**Serum lipid changes in mice with chronic Toxoplasma gondii infection, positive-ion LC-MS**

Male C57BL/6 mice were infected with Me49 Toxoplasma gondii cysts. After seven weeks their serum was compared with that of uninfected mice. Chronic infection in this model causes cachexia, an inflammatory wasting of muscle and fat that alters whole-body lipid metabolism. Sera were taken after a 4-hour fast and analysed by reversed-phase LC-QTOF mass spectrometry in positive ion mode.

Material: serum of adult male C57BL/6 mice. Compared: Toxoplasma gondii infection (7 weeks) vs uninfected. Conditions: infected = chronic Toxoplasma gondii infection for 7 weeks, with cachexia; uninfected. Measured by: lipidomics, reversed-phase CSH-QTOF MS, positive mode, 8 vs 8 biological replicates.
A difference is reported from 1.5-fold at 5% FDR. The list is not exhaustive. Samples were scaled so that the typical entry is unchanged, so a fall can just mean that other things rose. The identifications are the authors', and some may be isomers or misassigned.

Of 195 compounds compared, 10 were higher and 7 lower in “infected” than in “uninfected”.

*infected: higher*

| Metabolite | Factor | Consistent replicates |
| --- | --- | --- |
| LacCer 18:1;O2/16:0 | 3.6x | 8/8 |
| PC 40:4 | 2.2x | 8/8 |
| CE 18:1 | 1.9x | 8/8 |
| SM 34:1;O2 | 1.9x | 8/8 |
| SM 34:0;O2 | 1.8x | 8/8 |
| PC 40:6 | 1.8x | 8/8 |
| SM 36:1;O2 | 1.8x | 8/8 |
| PC 30:0 | 1.6x | 8/8 |
| PE 38:4 | 1.6x | 8/8 |
| PE P-38:5 or PE O-38:6 | 1.5x | 7/8 |

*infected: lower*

| Compound | Factor | Consistent replicates |
| --- | --- | --- |
| LPC 20:0 | 2.2x | 8/8 |
| PC 34:3 | 1.6x | 8/8 |
| SM 40:2;O2 | 1.6x | 7/8 |
| PC 37:2 | 1.5x | 8/8 |
| PC P-36:4 or PC O-36:5 | 1.5x | 8/8 |
| TG 56:9 | 1.5x | 8/8 |
| LPC 20:1 | 1.5x | 8/8 |

Several sphingolipids rise with infection, including lactosylceramide 18:1;O2/16:0 and the sphingomyelins SM 34:1;O2, SM 34:0;O2 and SM 36:1;O2, along with a few long-chain phosphatidylcholines such as PC 40:4 and PC 40:6. Falls include the saturated and monounsaturated lysophosphatidylcholines LPC 20:0 and LPC 20:1 and the polyunsaturated triacylglycerol TG 56:9. Infected mice are wasting and may eat less, so part of the shift may reflect reduced intake as well as inflammation.